**NPTN, Neuroplastin in Sus scrofa**

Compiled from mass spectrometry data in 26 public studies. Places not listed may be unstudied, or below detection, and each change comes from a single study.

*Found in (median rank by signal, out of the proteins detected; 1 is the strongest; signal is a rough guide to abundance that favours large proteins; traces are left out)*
- caudate nucleus [#350 of 5100 (1 study)]
- cerebral cortex [#370 of 4600 (1 study)]
- glomerulus [#310 of 1400 (1 study)]
- anterior pituitary cells [#680 of 6400 (1 study)]
- pituitary gland [#1300 of 6400 (1 study)]
- fermented sausage (Sus scrofa with Lactococcus lactis) [#740 of 1900 (1 study)]
- pancreatic ductal organoids [#1600 of 8300 (1 study)]
- lung [#1200 of 4600 (1 study)]
- proximal colon [#1200 of 3500 (1 study)]
- lung [#1600 of 6100 (1 study)]
- IPEC-J2 cells [#980 of 2000 (1 study)]
- IPEC-J2 cells (Sus scrofa with Salmonella enterica) [#990 of 2100 (1 study)]
- sperm [#860 of 1500 (2 studies, 550 to 1200)]
- granulosa cells [#1400 of 3700 (2 studies, 1300 to 1500)]
- distal colon [#1400 of 3200 (1 study)]
- sperm [#1100 of 1700 (1 study)]
- pancreas [#2200 of 6500 (2 studies, 1600 to 2800)]
- cecum [#1600 of 3500 (1 study)]
- lung lower lobe [#1600 of 3200 (1 study)]
- lung upper lobe [#1600 of 2900 (1 study)]
- right ventricle [#2100 of 5000 (1 study)]
- right atrium [#2200 of 5200 (1 study)]
- longissimus dorsi muscle [#2200 of 5100 (1 study)]
- left ventricle [#2200 of 5000 (1 study)]
- left atrium [#2300 of 5200 (1 study)]
- duodenum [#1900 of 3500 (1 study)]
- endometrium [#2400 of 5100 (1 study)]
- stomach pylorus [#2000 of 3000 (1 study)]
- heart left ventricle [#2200 of 3500 (1 study)]
- kidney [#2300 of 3300 (1 study)]

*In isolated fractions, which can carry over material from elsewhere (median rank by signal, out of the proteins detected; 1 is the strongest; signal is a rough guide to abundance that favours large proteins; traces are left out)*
- gastric parietal cells, stimulation-associated vesicles [#350 of 2400 (1 study)]
- gastric parietal cells, tubulovesicles [#450 of 2400 (1 study)]
- seminal plasma, extracellular vesicles [#460 of 1700 (2 studies, 420 to 500)]